Proteins in the culture medium of primary rat hepatocytes under a DMSO solvent control (rows 1–180 of 722)

Medium was collected from primary rat hepatocytes after 24 hours of culture with 1% DMSO, the vehicle control for a tebufenpyrad exposure study. Proteins in the medium were precipitated, digested and analysed by label-free mass spectrometry. The result describes what the cells release.

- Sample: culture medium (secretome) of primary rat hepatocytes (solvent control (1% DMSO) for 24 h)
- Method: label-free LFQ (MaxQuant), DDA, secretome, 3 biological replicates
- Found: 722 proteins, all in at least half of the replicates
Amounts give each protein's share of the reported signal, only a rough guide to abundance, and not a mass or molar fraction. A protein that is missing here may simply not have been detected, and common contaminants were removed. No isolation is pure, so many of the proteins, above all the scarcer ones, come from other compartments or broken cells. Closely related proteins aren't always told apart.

1. Albumin (Alb) | 11%, known location: secreted
2. Fatty acid-binding protein, liver (Fabp1) | 2.4%, known location: cytoplasm
3. Haptoglobin (Hp) | 2.2%, known location: secreted
4. Glutathione S-transferase alpha-1 (Gsta1) | 2.2%, known location: cytoplasm
5. Carbonic anhydrase 3 (Ca3) | 2%, known location: cytoplasm
6. Betaine--homocysteine S-methyltransferase 1 (Bhmt) | 1.9%, known location: cytoplasm and cytosol
7. Alpha-1-acid glycoprotein (Orm1) | 1.8%, known location: secreted
8. Apolipoprotein E (Apoe) | 1.7%, known location: secreted and extracellular space
9. Glutathione S-transferase Mu 1 (Gstm1) | 1.6%, known location: cytoplasm
10. Alpha-2-HS-glycoprotein (Ahsg) | 1.5%, known location: secreted
11. Vitamin D-binding protein (Gc) | 1.4%, known location: secreted
12. Serine protease inhibitor A3N (Serpina3n) | 1.3%, known location: secreted
13. Histone H2B type 1 (H2bc1) | 1.3%, known location: nucleus and chromosome
14. L-lactate dehydrogenase A chain (Ldha) | 1.3%, known location: cytoplasm
15. Fructose-bisphosphate aldolase B (Aldob) | 1.2%, known location: cytoplasm and cytosol
16. Alpha-1-antiproteinase (Serpina1) | 1.2%, known location: secreted
17. Regucalcin (Rgn) | 1%, known location: cytoplasm
18. Peptidyl-prolyl cis-trans isomerase A (Ppia) | 0.98%, known location: cytoplasm and secreted
19. Acyl-CoA-binding protein (Dbi) | 0.98%, known location: endoplasmic reticulum and Golgi
20. Hemopexin (Hpx) | 0.97%, known location: secreted
21. Actin, cytoplasmic 1 (Actb) | 0.88%, known location: cytoplasm and cytoskeleton
22. Histone H2A type 2-A (H2ac18) | 0.85%, known location: nucleus and chromosome
23. Serine protease inhibitor A3L (Serpina3l) | 0.77%, known location: secreted
24. Alpha-1-inhibitor 3 (A1i3) | 0.74%, known location: secreted
25. Protein AMBP (Ambp) | 0.71%, known location: secreted and endoplasmic reticulum
26. Peroxiredoxin-1 (Prdx1) | 0.71%, known location: cytoplasm
27. Major urinary protein (P02761) | 0.71%, known location: cytoplasm and cytosol
28. Catalase (Cat) | 0.7%, known location: peroxisome
29. Fumarylacetoacetase (Fah) | 0.67%
30. 2-iminobutanoate/2-iminopropanoate deaminase (Rida) | 0.64%, known location: cytoplasm and nucleus
31. Cystathionine gamma-lyase (Cth) | 0.61%, known location: cytoplasm
32. Angiotensinogen (Agt) | 0.61%, known location: secreted
33. Fetuin-B (Fetub) | 0.6%, known location: secreted
34. Elongation factor 1-alpha 1 (Eef1a1) | 0.58%, known location: cytoplasm and nucleus
35. Plasminogen (Plg) | 0.56%, known location: secreted
36. Histone H3 (Hist2h3c2) | 0.56%
37. Clusterin (Clu) | 0.55%, known location: secreted and nucleus
38. Apolipoprotein A-IV (Apoa4) | 0.54%, known location: secreted
39. A0A0G2JTB1 | 0.51%
40. Peroxiredoxin-4 (Prdx4) | 0.5%, known location: cytoplasm and endoplasmic reticulum
41. Urinary protein 2 (P81828) | 0.48%, known location: secreted
42. Putative protein-lysine deacylase ABHD14B (Abhd14b) | 0.48%, known location: cytoplasm and nucleus
43. Glutathione S-transferase Mu 2 (Gstm2) | 0.48%, known location: cytoplasm
44. Glycine N-methyltransferase (Gnmt) | 0.47%, known location: cytoplasm
45. 4-hydroxyphenylpyruvate dioxygenase (Hpd) | 0.46%, known location: cytoplasm and endoplasmic reticulum
46. Triokinase/FMN cyclase (Tkfc) | 0.44%
47. Fructose-1,6-bisphosphatase 1 (Fbp1) | 0.44%
48. Apolipoprotein A-I (Apoa1) | 0.43%, known location: secreted
49. Complement C3 (C3) | 0.43%, known location: secreted and cell surface
50. All-trans-retinol dehydrogenase [NAD(+)] ADH4 (Adh4) | 0.43%, known location: cytoplasm
51. Actin, alpha cardiac muscle 1 (Actc1/Acta1/Actg2/…) | 0.42%, known location: cytoplasm and cytoskeleton
52. Bile acid-CoA:amino acid N-acyltransferase (Baat) | 0.42%, known location: peroxisome and cytoplasm
53. Glycerol-3-phosphate dehydrogenase [NAD(+)], cytoplasmic (Gpd1) | 0.41%, known location: cytoplasm
54. Histone H4 (H4c2) | 0.41%, known location: nucleus and chromosome
55. Arginase-1 (Arg1) | 0.4%, known location: cytoplasm and cytoplasmic granule
56. Macrophage migration inhibitory factor (Mif) | 0.39%, known location: secreted and cytoplasm
57. Serotransferrin (Tf) | 0.39%, known location: secreted
58. Serine (or cysteine) proteinase inhibitor, clade A, member 3C (Serpina3c) | 0.38%
59. Malate dehydrogenase, mitochondrial (Mdh2) | 0.36%, known location: mitochondrion
60. Retinol-binding protein 4 (Rbp4) | 0.35%, known location: secreted
61. Beta-2-glycoprotein 1 (Apoh) | 0.34%, known location: secreted
62. Heat shock cognate 71 kDa protein (Hspa8) | 0.34%, known location: cytoplasm and melanosome
63. Alcohol dehydrogenase 1 (Adh1) | 0.33%, known location: cytoplasm
64. Transketolase (Tkt) | 0.33%
65. Dynein, axonemal, heavy chain 8 (Dnah8) | 0.33%
66. Antithrombin-III (Serpinc1) | 0.32%
67. Argininosuccinate synthase (Ass1) | 0.31%, known location: cytoplasm and cytosol
68. Ketohexokinase (Khk) | 0.31%
69. Glyceraldehyde-3-phosphate dehydrogenase (Gapdh) | 0.31%, known location: cytoplasm and cytosol
70. Ornithine transcarbamylase, mitochondrial (Otc) | 0.3%, known location: mitochondrion
71. T-kininogen 2 (P08932) | 0.3%, known location: secreted and extracellular space
72. Alpha-enolase (Eno1) | 0.29%, known location: cytoplasm and cell membrane
73. Fibrinogen alpha chain (Fga) | 0.29%, known location: secreted
74. Sorbitol dehydrogenase (Sord) | 0.29%, known location: mitochondrion and cell projection
75. Isocitrate dehydrogenase [NADP] cytoplasmic (Idh1) | 0.29%, known location: cytoplasm and cytosol
76. Zinc finger, DBF-type containing 2 (Zdbf2) | 0.28%
77. Nucleoside diphosphate kinase B (Nme2) | 0.27%, known location: cytoplasm and cell projection
78. Omega-amidase NIT2 (Nit2) | 0.27%, known location: cytoplasm
79. Malate dehydrogenase, cytoplasmic (Mdh1) | 0.27%, known location: cytoplasm and cytosol
80. Beta-2-microglobulin (B2m) | 0.27%, known location: secreted
81. Peroxiredoxin-6 (Prdx6) | 0.26%, known location: cytoplasm and lysosome
82. Adenylate kinase 2, mitochondrial (Ak2) | 0.26%, known location: mitochondrion
83. Carbamoyl-phosphate synthase [ammonia], mitochondrial (Cps1) | 0.26%, known location: mitochondrion and nucleus
84. Catechol O-methyltransferase (Comt) | 0.26%, known location: cytoplasm and cell membrane
85. Triosephosphate isomerase (Tpi1) | 0.25%, known location: cytoplasm
86. Purine nucleoside phosphorylase (Pnp) | 0.24%, known location: cytoplasm
87. Serine protease inhibitor A3K (Serpina3k) | 0.23%, known location: secreted
88. Thiosulfate sulfurtransferase (Tst) | 0.23%, known location: mitochondrion
89. Peroxiredoxin-5, mitochondrial (Prdx5) | 0.22%, known location: mitochondrion and cytoplasm
90. Serine (Or cysteine) peptidase inhibitor, clade F, member 1 (Serpinf1) | 0.22%
91. Histidine triad nucleotide binding protein 2 (Hint2) | 0.21%
92. Inter-alpha-trypsin inhibitor heavy chain H3 (Itih3) | 0.21%, known location: secreted
93. Phosphatidylethanolamine-binding protein 1 (Pebp1) | 0.21%, known location: cytoplasm and membrane
94. Glutathione S-transferase A6 (Gsta6) | 0.21%, known location: cytoplasm
95. S-adenosylmethionine synthase isoform type-1 (Mat1a) | 0.21%
96. Urinary protein 4 (LOC100360095) | 0.2%
97. Murinoglobulin-1 (Mug1) | 0.2%, known location: secreted
98. Hydroxyacyl-coenzyme A dehydrogenase, mitochondrial (Hadh) | 0.2%, known location: mitochondrion
99. Histone H1.4 (H1-4) | 0.19%, known location: nucleus and chromosome
100. 3-ketoacyl-CoA thiolase A, peroxisomal (Acaa1a/Acaa1b) | 0.19%, known location: peroxisome
101. T-kininogen 1 (Map1) | 0.19%, known location: secreted and extracellular space
102. Glutamate dehydrogenase 1, mitochondrial (Glud1) | 0.19%, known location: mitochondrion and endoplasmic reticulum
103. Procathepsin L (Ctsl) | 0.19%, known location: lysosome and apical cell membrane
104. Dihydropyrimidinase (Dpys) | 0.19%
105. 3-alpha-hydroxysteroid dehydrogenase (Akr1c9) | 0.19%, known location: cytoplasm
106. Adenosylhomocysteinase (Ahcy) | 0.19%, known location: cytoplasm and melanosome
107. Glutathione peroxidase 1 (Gpx1) | 0.19%, known location: cytoplasm and mitochondrion
108. 14-3-3 protein zeta/delta (Ywhaz) | 0.18%, known location: cytoplasm and melanosome
109. Carboxylesterase 1C (Ces1c) | 0.18%, known location: endoplasmic reticulum
110. Cox6b1 | 0.18%
111. Proteasome activator complex subunit 2 (Psme2) | 0.18%
112. Phenylalanine-4-hydroxylase (Pah) | 0.18%
113. Histone H2A.Z (H2az1) | 0.17%, known location: nucleus and chromosome
114. Glycogen phosphorylase, liver form (Pygl) | 0.17%, known location: cytoplasm and cytosol
115. Aldo-keto reductase family 1 member D1 (Akr1d1) | 0.16%, known location: cytoplasm
116. Histone H2A type 1-E (H2aj/H2ac25) | 0.16%, known location: nucleus and chromosome
117. Proteasome subunit alpha type-1 (Psma1) | 0.16%, known location: cytoplasm and nucleus
118. 4-trimethylaminobutyraldehyde dehydrogenase (Aldh9a1) | 0.16%, known location: cytoplasm and cytosol
119. Urinary protein 1 (P81827) | 0.16%, known location: secreted
120. Phosphoglycerate kinase 1 (Pgk1) | 0.16%, known location: cytoplasm and cytosol
121. Inhibitor of carbonic anhydrase (Inhca) | 0.15%
122. Fibronectin (Fn1) | 0.15%, known location: secreted and extracellular space
123. 10 kDa heat shock protein, mitochondrial (Hspe1) | 0.15%, known location: mitochondrion
124. Dihydropteridine reductase (Qdpr) | 0.14%
125. Aldo-keto reductase family 1 member A1 (Akr1a1) | 0.14%, known location: cytoplasm and cytosol
126. Beta-ureidopropionase (Upb1) | 0.14%, known location: cytoplasm
127. Alpha-1-macroglobulin (A1m) | 0.14%, known location: secreted
128. Adenosine 5'-monophosphoramidase HINT1 (Hint1) | 0.14%, known location: cytoplasm and nucleus
129. Fatty acid-binding protein, brain (Fabp7) | 0.14%, known location: cytoplasm
130. Inter-alpha-trypsin inhibitor heavy chain 4 (Itih4) | 0.14%
131. Sterol carrier protein 2 (Scp2) | 0.14%, known location: peroxisome and cytoplasm
132. 3-hydroxyanthranilate 3,4-dioxygenase (Haao) | 0.14%, known location: cytoplasm and cytosol
133. Glucose-6-phosphate isomerase (Gpi) | 0.13%, known location: cytoplasm and secreted
134. Insulin-like growth factor 1 (Igf1) | 0.13%, known location: secreted
135. Parkinson disease protein 7 homolog (Park7) | 0.13%, known location: cell membrane and cytoplasm
136. Thioredoxin (Txn) | 0.13%, known location: nucleus and cytoplasm
137. Transthyretin (Ttr) | 0.13%, known location: secreted
138. Methanethiol oxidase (Selenbp1) | 0.13%, known location: nucleus and cytoplasm
139. Alpha-2-macroglobulin (A2m) | 0.13%, known location: secreted
140. 14-3-3 protein epsilon (Ywhae) | 0.13%, known location: nucleus and cytoplasm
141. Leukocyte cell-derived chemotaxin-2 (Lect2) | 0.13%
142. Glutathione S-transferase alpha-4 (Gsta4) | 0.13%, known location: cytoplasm
143. C-C motif chemokine ligand 9 (Ccl9) | 0.12%
144. Apolipoprotein A-II (Apoa2) | 0.12%, known location: secreted
145. Phosphoglycerate mutase 1 (Pgam1) | 0.12%
146. Large ribosomal subunit protein P1 (Rplp1) | 0.12%
147. Adenosine kinase (Adk) | 0.12%, known location: nucleus
148. Plasma protease C1 inhibitor (Serping1) | 0.12%, known location: secreted
149. Parathymosin (Ptms) | 0.12%
150. Inter-alpha-trypsin inhibitor heavy chain H1 (Itih1) | 0.12%
151. 2-Hydroxyacid oxidase 2 (Hao2) | 0.11%, known location: peroxisome
152. Cytochrome b5 (Cyb5a) | 0.11%, known location: endoplasmic reticulum and microsome membrane
153. Homogentisate 1,2-dioxygenase (Hgd) | 0.11%
154. Apolipoprotein C-I (Apoc1) | 0.11%, known location: secreted
155. Elongation factor 2 (Eef2) | 0.11%, known location: cytoplasm and nucleus
156. Blvrb | 0.11%
157. Delta-aminolevulinic acid dehydratase (Alad) | 0.11%, known location: cytoplasm and cytosol
158. Translationally-controlled tumor protein (Tpt1) | 0.1%, known location: cytoplasm
159. Endoplasmic reticulum chaperone BiP (Hspa5) | 0.1%, known location: endoplasmic reticulum and melanosome
160. Carboxylesterase 1D (Ces1d) | 0.1%, known location: endoplasmic reticulum and cytoplasm
161. UTP--glucose-1-phosphate uridylyltransferase (Ugp2) | 0.1%
162. Histone H3.3 (H3-3b) | 0.099%, known location: nucleus and chromosome
163. D-dopachrome decarboxylase (Ddt) | 0.098%, known location: cytoplasm
164. Retinol-binding protein 1 (Rbp1) | 0.098%, known location: cytoplasm and lipid droplet
165. Eukaryotic translation initiation factor 5A-1 (Eif5a) | 0.097%, known location: cytoplasm and nucleus
166. Glutathione S-transferase theta-2 (Gstt2) | 0.096%, known location: cytoplasm and cytosol
167. Large ribosomal subunit protein uL11 (Rpl12) | 0.096%, known location: cytoplasm
168. Heat shock protein HSP 90-beta (Hsp90ab1) | 0.095%, known location: cytoplasm and melanosome
169. 40S ribosomal protein S12 (LOC100360573) | 0.094%
170. Secreted phosphoprotein 24 (Spp2) | 0.093%, known location: secreted
171. Copper transport protein ATOX1 (Atox1) | 0.092%
172. Transitional endoplasmic reticulum ATPase (Vcp) | 0.09%, known location: cytoplasm and cytosol
173. Aspartate aminotransferase, mitochondrial (Got2) | 0.089%, known location: mitochondrion and cell membrane
174. Afamin (Afm) | 0.089%, known location: secreted
175. Kynureninase (Kynu) | 0.088%, known location: cytoplasm and cytosol
176. Polymeric immunoglobulin receptor (Pigr) | 0.087%, known location: cell membrane and secreted
177. Ribonuclease 4 (Rnase4) | 0.087%, known location: secreted
178. Cytosolic 10-formyltetrahydrofolate dehydrogenase (Aldh1l1) | 0.084%, known location: cytoplasm and cytosol
179. Alcohol dehydrogenase class-3 (Adh5) | 0.084%, known location: cytoplasm
180. Large ribosomal subunit protein uL1 (Rpl10a) | 0.083%, known location: cytoplasm

Albumin leads the list, and other plasma proteins that the liver makes are also prominent, such as haptoglobin, alpha-1-acid glycoprotein, fetuin-A, vitamin D-binding protein, serpins and apolipoproteins. Abundant cytosolic enzymes (Fabp1, Gsta1, Bhmt, carbonic anhydrase 3) and histones are also present. They most likely come from cells that leaked or died in culture rather than from active secretion.